# RALY heterogeneous nuclear ribonucleoprotein (raly), Danio rerio [F1QAY0]

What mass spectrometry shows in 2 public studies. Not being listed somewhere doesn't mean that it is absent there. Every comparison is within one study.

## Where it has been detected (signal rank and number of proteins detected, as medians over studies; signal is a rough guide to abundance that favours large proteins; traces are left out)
  PAC2 cells: no. 2500 of 6400 (1 study)
  larval trunk: no. 3400 of 5700 (1 study)

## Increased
  zebrafish PAC2 embryonic cell line cultured cells | day 18 (early stationary phase) vs day 7 (mid-exponential phase) | 5.9-fold (n=3)